Title: Homo sapiens XPO1 Exportin-1 (entries 1 to 296 of 1185)

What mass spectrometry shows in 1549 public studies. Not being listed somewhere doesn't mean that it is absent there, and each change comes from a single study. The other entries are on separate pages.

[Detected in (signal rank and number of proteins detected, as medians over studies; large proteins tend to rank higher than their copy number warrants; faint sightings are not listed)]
MDA-MB-231-LM2 cells [#57 of 5600 (1 study)]
D283 Med cells [#87 of 9600 (1 study)]
LM2 cells [#83 of 7400 (1 study)]
low-grade serous ovarian cancer cells [#61 of 3400 (1 study)]
iPSC-derived neuronal cells [#110 of 7600 (1 study)]
SNU-C5 cells (Homo sapiens with Escherichia coli) [#120 of 9100 (1 study)]
osteosarcoma cells [#110 of 7100 (1 study)]
MEL202 R625G-DEG cells [#110 of 7900 (1 study)]
SaOS-2 cells [#110 of 7000 (1 study)]
SNU-C5 cells [#120 of 8000 (1 study)]
cervical squamous cell carcinoma cells [#110 of 6300 (1 study)]
iPS cells [#79 of 3400 (5 studies, 61 to 710)]
OCI-Ly1 cells [#120 of 7900 (1 study)]
SCaBER cells [#100 of 5400 (1 study)]
giant cell tumor of bone cells [#120 of 7000 (1 study)]
T2 cells [#110 of 4700 (1 study)]
TIG-3 cells [#140 of 6700 (1 study)]
Ewing sarcoma xenograft tumors (Homo sapiens with Mus musculus) [#130 of 5600 (1 study)]
lymphoblastoid cells [#110 of 3600 (2 studies, 100 to 120)]
UM-UC-3 cells [#120 of 4100 (2 studies, 110 to 130)]
WaGa cells (Homo sapiens with Merkel cell polyomavirus) [#130 of 4200 (1 study)]
naive pluripotent stem cells [#130 of 4300 (1 study)]
1BR3-hTERT cells [#180 of 7400 (1 study)]
epithelial cells [#110 of 2900 (1 study)]
cultured breast cell line [#170 of 6900 (1 study)]
KBM-7 cells [#180 of 7500 (1 study)]
HCCLM3 cells [#160 of 5800 (1 study)]
PeTa cells [#130 of 3700 (1 study)]
TEX cells [#180 of 6800 (1 study)]
A549 cells (Homo sapiens with Simian adenovirus Y25 with Severe acute respiratory syndrome coronavirus 2) [#190 of 6400 (1 study)]
ovarian clear cell carcinoma cells [#180 of 6100 (1 study)]
C-28/I2 cells [#140 of 3800 (1 study)]
cultured cancer cells [#220 of 8300 (1 study)]
MKL-1 cells (Homo sapiens with Merkel cell polyomavirus) [#150 of 3900 (1 study)]
LM3 cells [#180 of 5300 (1 study)]
A549-hACE2 cells [#200 of 6700 (1 study)]
iPSC-derived neural cells [#220 of 8300 (1 study)]
MCF7 and T47D cells [#210 of 7400 (1 study)]
A549-hACE2 cells (Homo sapiens with Severe acute respiratory syndrome coronavirus 2) [#200 of 6700 (1 study)]
SET-2 cells [#190 of 5900 (1 study)]
A673 cells [#190 of 5900 (2 studies, 180 to 200)]
mesangial cells [#210 of 6800 (1 study)]
urothelial tumoroids [#160 of 3800 (1 study)]
HFFF-TERT fibroblasts (Homo sapiens with human cytomegalovirus) [#200 of 5800 (1 study)]
NALM-6 cells [#240 of 8100 (1 study)]
U1 cells (Homo sapiens with Human immunodeficiency virus 1) [#220 of 6400 (1 study)]
COR-L24 cells [#250 of 8500 (1 study)]
HFFF2 cells (Homo sapiens with Human betaherpesvirus 5) [#220 of 6800 (1 study)]
HEK293T cells (Homo sapiens with Severe acute respiratory syndrome coronavirus 2) [#200 of 5200 (1 study)]
fibroblasts (Homo sapiens with human cytomegalovirus) [#220 of 6600 (1 study)]
bladder cancer cell lines [#190 of 4900 (1 study)]
NT2-D1 cells [#190 of 4800 (1 study)]
HCC827 cells [#190 of 4500 (2 studies, 180 to 200)]
1321N1 cells [#290 of 11000 (1 study)]
embryonic stem cells [#240 of 7100 (6 studies, 150 to 1000)]
HEL92.1.7 cells [#220 of 5800 (1 study)]
KM12L4a cells [#210 of 5600 (1 study)]
NCI-H1568 cells [#240 of 7200 (1 study)]
HFFF-TERT fibroblasts (Homo sapiens with Human betaherpesvirus 5) [#240 of 7000 (2 studies, 200 to 290)]
GP2d cells [#230 of 6200 (1 study)]
retinal pigment epithelium [#250 of 7100 (1 study)]
iPSC-derived cardiac cells [#240 of 6800 (1 study)]
stem cell-derived cardiomyocyte aggregates [#190 of 4000 (1 study)]
SW1990 cells [#250 of 7000 (1 study)]
GSC456 glioblastoma stem cells [#250 of 7000 (1 study)]
A549 cells (Homo sapiens with Human adenovirus C serotype 5) [#220 of 5600 (1 study)]
urothelial tumor cells [#180 of 3700 (1 study)]
MDA-MB-468 cells [#230 of 5600 (5 studies, 62 to 300)]
medulloblastoma [#270 of 7700 (2 studies, 240 to 290)]
Patu-T cells [#160 of 2800 (1 study)]
pancreatic stellate cells [#200 of 4200 (1 study)]
A549 cells (Homo sapiens with Influenza B virus) [#220 of 5300 (1 study)]
OECM-1 cells [#250 of 6700 (1 study)]
SKM-1 cells [#240 of 6000 (1 study)]
PNT1A cells [#230 of 5300 (1 study)]
KG-1 cells [#250 of 6000 (1 study)]
urothelial cells [#280 of 7500 (1 study)]
UT-7 cells [#250 of 5900 (1 study)]
mammary epithelial and breast cancer cell lines [#210 of 4300 (1 study)]
SW1710 cells [#170 of 2500 (1 study)]
osteoblasts [#280 of 7100 (1 study)]
urothelial cells (Homo sapiens with BK polyomavirus) [#290 of 7500 (1 study)]
LS1034 cells [#300 of 7900 (1 study)]
medulloblastoma tumor [#300 of 8300 (1 study)]
iPSC-derived retinal pigment epithelium [#290 of 7600 (1 study)]
intestinal epithelial cell monolayers [#250 of 5500 (1 study)]
MM6 cells [#260 of 5900 (1 study)]
Hep3B2.1-7 cells [#270 of 6600 (1 study)]
acute myeloid leukemia cells [#220 of 4300 (1 study)]
Panc 10.05 cells [#250 of 5500 (1 study)]
Caco-2 cells (Homo sapiens with Severe acute respiratory syndrome coronavirus 2) [#240 of 5100 (4 studies, 190 to 1000)]
PL-21 cells [#260 of 5700 (1 study)]
Ewing sarcoma cells [#290 of 7300 (1 study)]
H1792 cells [#180 of 2900 (1 study)]
SK-N-BE(2) cells (Homo sapiens with Human alphaherpesvirus 3) [#260 of 5600 (1 study)]
SIG-M5 cells [#270 of 5800 (1 study)]
SNU-423 cells [#280 of 6600 (1 study)]
ACH-3P cells [#180 of 2600 (1 study)]
GAMG cells [#290 of 7000 (2 studies, 180 to 400)]
neuroblastoma cells [#180 of 2700 (2 studies, 120 to 240)]
293T cells (Homo sapiens with Severe acute respiratory syndrome coronavirus 2) [#310 of 7600 (1 study)]
EOL-1 cells [#270 of 5900 (1 study)]
iPSC-derived myoblasts [#270 of 5700 (1 study)]
PLB-985 cells [#280 of 5900 (1 study)]
placenta barrier model [#300 of 7000 (1 study)]
MOLT-4 cells [#270 of 5600 (2 studies, 200 to 340)]
LS180 cells [#380 of 11000 (1 study)]
K029A cells [#300 of 6600 (1 study)]
THP-1 macrophages (Homo sapiens with Vaccinia virus) [#310 of 7200 (1 study)]
HFFF-TERT fibroblasts [#300 of 6900 (2 studies, 160 to 450)]
Mono-Mac-6 cells [#280 of 6000 (1 study)]
nasal mucosa [#230 of 4000 (1 study)]
ME-1 cells [#280 of 5800 (1 study)]
testis [#230 of 3900 (2 studies, 130 to 330)]
HL-60 cells [#270 of 5400 (5 studies, 120 to 880)]
differentiated neural progenitor cells [#290 of 5900 (1 study)]
ML-2 cells [#280 of 5800 (1 study)]
Calu-3 cells (Homo sapiens with Severe acute respiratory syndrome coronavirus 2) [#320 of 7400 (4 studies, 140 to 970)]
SiHa cells (Homo sapiens with Human papillomavirus type 16) [#240 of 3900 (1 study)]
HFFF-TERT fibroblasts (Homo sapiens with Vaccinia virus) [#320 of 6900 (2 studies, 180 to 470)]
JeKo-1 cells [#290 of 5500 (1 study)]
NB1 cells [#360 of 8300 (2 studies, 68 to 640)]
SUIT-2.028 cells [#160 of 1700 (1 study)]
RS4;11 cells [#300 of 5800 (1 study)]
H4 neuroglioma cells [#230 of 3500 (1 study)]
VM-Cub-1 cells [#190 of 2400 (1 study)]
memory T cells [#300 of 5500 (1 study)]
iPSC-derived astrocytes (Homo sapiens with JC polyomavirus) [#350 of 7600 (1 study)]
SD-1 cells [#310 of 5700 (1 study)]
LOUCY cells [#250 of 3600 (1 study)]
NB4 cells [#290 of 4900 (2 studies, 260 to 320)]
A549-ACE2 cells (Homo sapiens with Severe acute respiratory syndrome coronavirus 2) [#310 of 5700 (3 studies, 230 to 590)]
kidney tubular epithelial cells [#400 of 9200 (1 study)]
enteroids [#330 of 6300 (1 study)]
thymus [#230 of 3100 (1 study)]
U937 cells [#300 of 5400 (6 studies, 120 to 820)]
293T cells [#300 of 5400 (2 studies, 280 to 330)]
NCI-H660 cells [#410 of 9500 (1 study)]
cerebral organoids [#300 of 5100 (8 studies, middle half 230 to 540)]
TT cells [#380 of 8100 (1 study)]
N/TERT keratinocytes [#290 of 4700 (1 study)]
VCaP cells [#340 of 6300 (2 studies, 200 to 480)]
iPSC-derived podocytes [#250 of 3400 (1 study)]
Ishikawa cells [#320 of 5400 (2 studies, 94 to 540)]
OV81.2 cells [#370 of 7200 (1 study)]
synovial membrane [#360 of 7000 (1 study)]
CD8+ T cell clones [#230 of 2800 (1 study)]
MRC-5 cells (Homo sapiens with Simian adenovirus Y25 with Severe acute respiratory syndrome coronavirus 2) [#330 of 5900 (1 study)]
KG-1a cells [#340 of 6000 (1 study)]
peripheral blood leukemia cells [#330 of 5600 (3 studies, 290 to 390)]
hESC-derived organoids [#370 of 7200 (1 study)]
Kasumi-1 cells [#290 of 4500 (3 studies, 230 to 390)]
T-REx-293 cells [#370 of 7100 (2 studies, 250 to 490)]
renal proximal tubular epithelial cells (Homo sapiens with BK polyomavirus) [#390 of 7500 (1 study)]
A549-ACE2 cells [#340 of 5700 (3 studies, 220 to 570)]
Expi293F cells [#260 of 3400 (1 study)]
tumor pericytes [#340 of 5600 (1 study)]
HAP1 cells [#380 of 7000 (12 studies, middle half 160 to 460)]
U2OS cells [#310 of 4800 (20 studies, middle half 150 to 590)]
DLD-1 cells [#280 of 3800 (9 studies, middle half 230 to 420)]
WPMY-1 cells [#250 of 3100 (1 study)]
P12-ICHIKAWA cells [#260 of 3300 (1 study)]
HPB-ALL cells [#260 of 3200 (1 study)]
renal proximal tubular epithelial cells [#400 of 7500 (1 study)]
pleura [#340 of 5500 (1 study)]
fibroblasts (Homo sapiens with Human betaherpesvirus 5) [#380 of 6900 (1 study)]
ovarian tumor [#390 of 7300 (3 studies, 390 to 790)]
MRC-5 cells [#320 of 4700 (2 studies, 310 to 320)]
SUM159PT cells [#340 of 5600 (5 studies, 63 to 670)]
CD34+ bone marrow cells [#300 of 4100 (1 study)]
SKOV3-IP1 cells [#370 of 6300 (1 study)]
A549 cells (Homo sapiens with Influenza A virus) [#390 of 7100 (4 studies, 200 to 460)]
liver sinusoidal endothelial cells [#380 of 6800 (1 study)]
trophectoderm-like cells [#430 of 8600 (1 study)]
triple-negative breast cancer cells [#220 of 2300 (1 study)]
Huh7 cells (Homo sapiens with SARS coronavirus) [#380 of 6500 (1 study)]
pancreatic duct-like organoids [#340 of 5200 (2 studies, 260 to 410)]
MCF7-TR cells [#260 of 3100 (1 study)]
trophoblast stem cells [#340 of 5200 (2 studies, 270 to 410)]
HLE-B3 cells [#320 of 4600 (1 study)]
SK-N-BE(2) cells [#380 of 6600 (2 studies, 230 to 540)]
RERF-LC-KJ cells [#270 of 3300 (1 study)]
fibroblasts (Homo sapiens with Murine respirovirus) [#410 of 7300 (1 study)]
glioma stem cells [#400 of 7000 (3 studies, 280 to 470)]
RKO cells [#350 of 5200 (9 studies, middle half 340 to 530)]
peripheral blood leukocytes [#310 of 4100 (1 study)]
OCI-AML5 cells [#380 of 5900 (1 study)]
WM239A cells [#420 of 7200 (1 study)]
gastric cancer cell lines [#430 of 7500 (1 study)]
naive T cells [#360 of 5400 (1 study)]
NCI-H929 cells [#460 of 8500 (1 study)]
skin-derived mast cells [#320 of 4100 (1 study)]
A549 cells [#390 of 6200 (32 studies, middle half 290 to 680)]
lentoid bodies [#460 of 8700 (1 study)]
MNT-1 cells [#380 of 5800 (2 studies, 220 to 540)]
SeAx cells [#300 of 3500 (1 study)]
H9 embryonic stem cells [#340 of 4600 (1 study)]
SK-BR-3 cells [#380 of 5600 (3 studies, 43 to 1800)]
HepAD38 cells [#340 of 4400 (1 study)]
MIA PaCa-2 cells [#370 of 5100 (13 studies, middle half 250 to 520)]
CD4+CCR6+ T cells [#360 of 5000 (1 study)]
N/TERT-1 keratinocytes [#430 of 6900 (1 study)]
A375 cells [#390 of 5600 (16 studies, middle half 230 to 640)]
AsPC-1 cells [#330 of 4000 (3 studies, 220 to 410)]
RPE1 cells [#290 of 3000 (5 studies, 270 to 1100)]
2102Ep cells [#290 of 3200 (1 study)]
BT-549 cells [#400 of 5900 (4 studies, 240 to 1200)]
low-density neutrophils [#300 of 3200 (1 study)]
UPMD2 cells [#290 of 3200 (1 study)]
UPMM3 cells [#300 of 3200 (1 study)]
PC-3 cells [#400 of 5800 (10 studies, middle half 170 to 460)]
CCRF-CEM cells [#320 of 3600 (1 study)]
THP-1 cells (Homo sapiens with Semliki Forest virus) [#370 of 4900 (1 study)]
HEK293T cells [#370 of 4900 (49 studies, middle half 260 to 520)]
RC-K8 cells [#470 of 7800 (1 study)]
SGBS preadipocytes [#270 of 2600 (1 study)]
HFFF2 cells [#430 of 6700 (1 study)]
SW480 cells [#430 of 6500 (9 studies, middle half 310 to 600)]
UPMM2 cells [#290 of 3000 (1 study)]
peripheral blood AML blasts [#400 of 5500 (1 study)]
ventricular zone [#270 of 2600 (1 study)]
induced pluripotent stem cells [#450 of 7000 (20 studies, middle half 360 to 530)]
pericytes [#440 of 6500 (1 study)]
BxPC-3 cells [#320 of 3300 (3 studies, 310 to 350)]
HCT116 cells [#390 of 5100 (34 studies, middle half 280 to 580)]
SF188 cells [#290 of 2800 (1 study)]
H4 cells [#390 of 5100 (1 study)]
MelJuSo cells [#390 of 5000 (2 studies, 190 to 590)]
organotypic epidermis [#450 of 6700 (1 study)]
SQ20B cells [#310 of 3200 (1 study)]
HUVEC-CS cells [#430 of 5900 (1 study)]
hTERT RPE-1 cells [#470 of 7100 (3 studies, 240 to 720)]
HT-1080 cells [#400 of 5000 (5 studies, 170 to 1000)]
451Lu cells [#350 of 4000 (1 study)]
LNCaP-abl cells [#240 of 1900 (1 study)]
SK-MEL-28 cells [#470 of 7000 (2 studies, 370 to 560)]
BT-474 cells [#430 of 5800 (4 studies, 61 to 780)]
PEER cells [#330 of 3400 (1 study)]
HaCaT cells (Homo sapiens with Human alphaherpesvirus 1) [#430 of 5800 (1 study)]
stem cell-derived cerebral organoids [#420 of 5600 (1 study)]
SW620 cells [#400 of 5000 (6 studies, 240 to 770)]
K562 cells [#440 of 5900 (24 studies, middle half 220 to 590)]
QBI-293 cells [#480 of 7000 (1 study)]
JJN-3 cells [#530 of 8400 (1 study)]
Huh7 cells (Homo sapiens with MERS coronavirus) [#480 of 6900 (1 study)]
embryoid bodies [#490 of 7200 (1 study)]
pluripotent stem cell-derived neurons [#370 of 4100 (1 study)]
LN-229 cells [#260 of 2000 (2 studies, 180 to 340)]
BJ-5ta cells [#460 of 6400 (1 study)]
PL45 cells [#290 of 2500 (1 study)]
SW48 cells [#340 of 3400 (1 study)]
NCI-H1975 cells [#440 of 5500 (2 studies, 330 to 540)]
Flp-In 293 cells [#520 of 7700 (1 study)]
OCI-AML3 cells [#390 of 4300 (3 studies, 270 to 490)]
A-498 cells [#430 of 5300 (2 studies, 340 to 520)]
LX-2 cells [#510 of 7300 (2 studies, 300 to 710)]
OCI-AML2 cells [#430 of 5200 (2 studies, 340 to 520)]
HPNE cells [#420 of 4900 (1 study)]
glioblastoma stem cells [#330 of 2900 (2 studies, 190 to 460)]
iPSC-derived cardiomyocyte differentiation culture [#400 of 4400 (1 study)]
cortical organoids [#420 of 4800 (5 studies, 140 to 570)]
A549 cells (Homo sapiens with Severe acute respiratory syndrome coronavirus 2) [#390 of 4100 (4 studies, 260 to 820)]
BJ fibroblasts [#300 of 2500 (1 study)]
DKFZ-BT66 cells [#460 of 5700 (1 study)]
MM.1S cells [#460 of 5600 (8 studies, middle half 390 to 900)]
Burkitt lymphoma tumor [#430 of 4900 (1 study)]
dermal microvascular endothelial cells [#500 of 6700 (2 studies, 210 to 800)]
DAOY cells [#470 of 5900 (2 studies, 360 to 590)]
cerebral thrombus [#140 of 530 (1 study)]
B-ALL cells [#260 of 1800 (1 study)]
JSQ-3 cells [#350 of 3300 (1 study)]
THP-1 macrophages [#430 of 4800 (9 studies, middle half 400 to 870)]
MOLT-16 cells [#360 of 3400 (1 study)]
ChiPS4 cells [#380 of 3900 (1 study)]
HEK293 cells [#460 of 5400 (53 studies, middle half 280 to 620)]
BT-20 cells [#480 of 6000 (2 studies, 200 to 770)]
synovial fibroblasts [#480 of 6000 (1 study)]
Huh7 cells [#530 of 7000 (12 studies, middle half 430 to 1000)]
monocytes (Homo sapiens with Zika virus) [#340 of 2800 (1 study)]
meibomian gland carcinoma cells [#390 of 3800 (1 study)]
bone marrow stromal stem cells [#380 of 3700 (1 study)]
colorectal cancer organoids [#500 of 6200 (3 studies, 180 to 860)]
HFF-1 cells (Homo sapiens with Human betaherpesvirus 5) [#450 of 5100 (1 study)]
ALL-SIL cells [#370 of 3300 (1 study)]
KCNR cells [#600 of 8700 (1 study)]
HPAC cells [#320 of 2400 (3 studies, 190 to 330)]
prostate cancer cells [#590 of 8400 (2 studies, 540 to 640)]
cortical plate [#330 of 2600 (1 study)]
SCC61 cells [#370 of 3300 (1 study)]
patient-derived glioblastoma cells [#410 of 4100 (1 study)]
head and neck squamous cell carcinoma tumor [#630 of 9200 (1 study)]
dental pulp stem cells [#430 of 4400 (1 study)]
PSN1 cells [#620 of 8900 (1 study)]
KYSE-270 cells [#600 of 8300 (1 study)]
SK-MEL-147 cells [#590 of 8000 (1 study)]
dermal lymphatic endothelial cells [#450 of 4600 (1 study)]